Danio rerio selenoj – Selenoprotein J

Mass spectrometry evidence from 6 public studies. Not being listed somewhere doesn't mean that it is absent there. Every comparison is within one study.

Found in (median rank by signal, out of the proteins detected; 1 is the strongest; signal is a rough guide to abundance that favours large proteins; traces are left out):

* liver | #1400 of 5200 (1 study)
* sperm | #1900 of 4700 (1 study)
* eye | #1600 of 2700 (1 study)
* embryo | #4600 of 7700 (1 study)
* larval trunk | #4500 of 6800 (1 study)

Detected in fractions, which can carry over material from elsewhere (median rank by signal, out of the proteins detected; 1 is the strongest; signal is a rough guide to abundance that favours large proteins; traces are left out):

* lens, cortex | #250 of 1600 (1 study)
* lens, nucleus | #360 of 1500 (1 study)